**Brsk1 (Serine/threonine-protein kinase BRSK1), Mus musculus**

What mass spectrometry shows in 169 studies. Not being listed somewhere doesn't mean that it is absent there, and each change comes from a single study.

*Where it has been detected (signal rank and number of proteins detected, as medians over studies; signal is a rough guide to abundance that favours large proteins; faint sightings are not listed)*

• thalamus	#760 of 8800 (1 study)
• primary neurons	#850 of 9200 (1 study)
• prefrontal cortex	#1100 of 5600 (4 studies, 470 to 1400)
• olfactory bulb	#1000 of 5200 (2 studies, 810 to 1300)
• frontal cortex	#1100 of 5400 (2 studies, 1100 to 1200)
• striatum	#1100 of 5100 (9 studies, middle half 1000 to 1300)
• mixed forebrain culture	#950 of 3300 (1 study)
• corpus callosum	#1200 of 5100 (2 studies, 400 to 2000)
• midbrain	#1200 of 5100 (1 study)
• hippocampal graft (Homo sapiens with Mus musculus)	#1600 of 7600 (1 study)
• hippocampus	#1300 of 4400 (38 studies, middle half 980 to 1700)
• motor cortex	#890 of 2100 (1 study)
• cortical neurons	#1400 of 5200 (8 studies, middle half 1100 to 1900)
• cortical neurons (Mus musculus with West Nile virus)	#1500 of 4800 (1 study)
• brain	#1500 of 5000 (42 studies, middle half 1000 to 1900)
• ventral tegmental area	#1200 of 3200 (1 study)
• hippocampal neurons	#1800 of 7300 (2 studies, 1500 to 2200)
• cortex	#1600 of 5400 (2 studies, 1300 to 1900)
• cerebellum	#1700 of 5700 (8 studies, middle half 1500 to 2000)
• hypothalamus	#1800 of 6200 (6 studies, 1300 to 2200)
• cerebral cortex	#1700 of 4800 (14 studies, middle half 1100 to 1800)
• forebrain	#1700 of 4700 (2 studies, 1100 to 2300)
• dentate gyrus	#1600 of 3800 (2 studies, 1100 to 2000)
• cultured hippocampal neurons	#1700 of 4400 (1 study)
• cortico-hippocampal neurons	#1800 of 3800 (1 study)
• spinal cord	#1700 of 3400 (4 studies, 1300 to 2200)
• retina	#2700 of 7300 (3 studies, 2400 to 3300)
• brainstem	#2400 of 5000 (2 studies, 2000 to 2800)
• inhibitory forebrain neurons	#2100 of 3800 (1 study)
• Purkinje cells	#1800 of 2600 (1 study)
• nucleus accumbens	#2800 of 5400 (1 study)
• hippocampal CA pyramidal cell layer	#2500 of 3800 (1 study)
• embryonic cerebral cortex	#3300 of 6200 (2 studies, 2700 to 3900)
• dentate gyrus granule cell layer	#2600 of 3700 (1 study)
• forebrain excitatory neurons	#3200 of 4700 (1 study)
• sciatic nerve	#4000 of 7000 (3 studies, 2700 to 4100)
• blood progenitor cells	#5300 of 8300 (1 study)

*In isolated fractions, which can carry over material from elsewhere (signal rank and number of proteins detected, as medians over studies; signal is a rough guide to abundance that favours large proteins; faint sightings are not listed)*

• cerebral cortex, synaptoneurosomes	#570 of 8600 (1 study)
• brain, synaptic vesicles	#470 of 3100 (1 study)
• brain, membranes	#810 of 3900 (3 studies, 750 to 970)
• brain, synaptoneurosomes	#940 of 4300 (1 study)
• cortical neuron neurites, neurites	#1000 of 4500 (1 study)
• striatum, synaptosomes	#1400 of 7800 (1 study)
• hippocampus, synaptosomes	#1400 of 6600 (2 studies, 980 to 1800)
• inferior colliculus, synaptosome-enriched P2 fraction	#1200 of 4700 (1 study)
• cerebral cortex, synaptosomes	#1800 of 8100 (1 study)
• hippocampus, cytosol	#2000 of 7800 (1 study)
• cortical neuron soma, soma	#1700 of 5800 (1 study)
• cerebral cortex, cytosol	#2100 of 8200 (1 study)

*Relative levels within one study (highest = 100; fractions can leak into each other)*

• brain 100, kidney 12, liver 11
• brain 100, liver 28, kidney 23
• brain 100
• dorsal spinal cord 100, sciatic nerve 94, dorsal root ganglion 44

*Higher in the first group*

• day 3 vs day 0 of reprogramming, CYLD-deficient — mouse embryonic fibroblasts and early iPSC colonies during reprogramming with Yamanaka factors — 1.7x (n=3)
• E15.5 vs E14 — neocortex lysate of CD-1 mice — 3x (n=3)
• 14-week-old vs 4-week-old females — sciatic nerve of C57BL/6J mice — 1.5x (n=3)
• early pachytene vs zygotene spermatocytes — sorted male germ cells from mouse testis — quantified only in Early pachytene (n=3)
• early diplotene vs late pachytene spermatocytes — sorted male germ cells from mouse testis — 1.8x (n=3)
• 8 weeks vs 4 weeks of age — spleen of C57BL/6J mice — 2x (n=10)

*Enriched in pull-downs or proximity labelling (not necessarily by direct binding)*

• poly-dG pull-down vs poly-dA pull-down — biotin-poly-dG (15-mer) pull-downs from brain lysate of 16-week-old C57BL/6J mice vs biotin-poly-dA (15-mer) pull-downs from brain lysate of 16-week-old C57BL/6J mice — 8.7x (n=2)
• anti-RBM5 rabbit antibody pull-down vs no-antibody control, wild type — brain tissue of wild-type and R6/2 Huntington's disease model mice, co-immunoprecipitation — 3.8x (n=4)

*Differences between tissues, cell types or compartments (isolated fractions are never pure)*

• MDVs vs parental mitochondria, PINK1 knockout — Mus musculus brain — 8.9x higher (n=3)
• brain capillary fraction vs whole brain lysate — Mus musculus — 3.3x lower (n=4)
• isolated brain endothelial cells vs full brain tissue — Mus musculus — quantified only in Full brain (n=4)
• cerebellum vs hippocampus, males — Mus musculus synaptic membranes — 1.5x lower (n=4)
• cerebellum vs frontal cortex — Mus musculus — 1.7x lower (n=8)
• dorsal spinal cord vs dorsal root ganglia — Mus musculus — 2.2x higher (n=6)
• kidney vs brain — Mus musculus — 8.3x lower (n=2)
• kidney vs brain — Mus musculus — 4.5x lower (n=2)
• liver vs brain — Mus musculus — 8.7x lower (n=2)
• liver vs brain — Mus musculus — 3.6x lower (n=2)

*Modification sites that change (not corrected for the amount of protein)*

• S275 phosphorylation (Q5RJI5): pilocarpine-induced status epilepticus vs mock treatment, both 4 h after, diazepam given to both — hippocampus of adult male C57BL/6N mice — 1.6x higher (n=4)
• S275 phosphorylation (Q5RJI5): pilocarpine-induced status epilepticus vs mock treatment, both 24 h after, diazepam given to both — hippocampus of adult male C57BL/6N mice — 1.9x higher (n=4)
• S399 phosphorylation (Q5RJI5): P301S (PS19) tauopathy model vs wild type — brain (anterior left hemisphere) of mice — 2.6x higher (n=4)
• S443 phosphorylation (Q5RJI5): P301S (PS19) tauopathy model vs wild type — brain (anterior left hemisphere) of mice — 2.4x higher (n=4)
• S443 phosphorylation (Q5RJI5): high KCl (56 mM, 5 min) vs low KCl (5.6 mM, 5 min) — cultured hippocampal neurons from mouse embryos (DIV21) — 1.5x higher (n=4)
• S456 phosphorylation (Q5RJI5): high KCl (56 mM, 5 min) vs low KCl (5.6 mM, 5 min) — cultured hippocampal neurons from mouse embryos (DIV21) — 1.5x lower (n=4)
• S508 phosphorylation (Q5RJI5): Fgfr2 lacking exon 18 overexpression vs GFP — mouse NMuMG mammary epithelial cells stably expressing the indicated construct — quantified only in Fgfr2-dE18 (n=4)
• S586+S587 phosphorylation (Q5RJI5): TrkC D240A;D242A knock-in vs wild type — cortex of 4-6 week-old mice — 1.4x higher (n=4)
• S601 phosphorylation (Q5RJI5): pilocarpine-induced status epilepticus vs mock treatment, both 4 h after, diazepam given to both — hippocampus of adult male C57BL/6N mice — 1.4x lower (n=4)
• S676 phosphorylation (Q5RJI5): pilocarpine-induced status epilepticus vs mock treatment, both 4 h after, diazepam given to both — hippocampus of adult male C57BL/6N mice — 1.4x higher (n=4)
• S758 phosphorylation (Q5RJI5): high KCl (56 mM, 5 min) vs low KCl (5.6 mM, 5 min) — cultured hippocampal neurons from mouse embryos (DIV21) — 3.8x lower (n=4)
• T534 phosphorylation (Q5RJI5): high KCl (56 mM, 5 min) vs low KCl (5.6 mM, 5 min) — cultured hippocampal neurons from mouse embryos (DIV21) — 1.3x higher (n=4)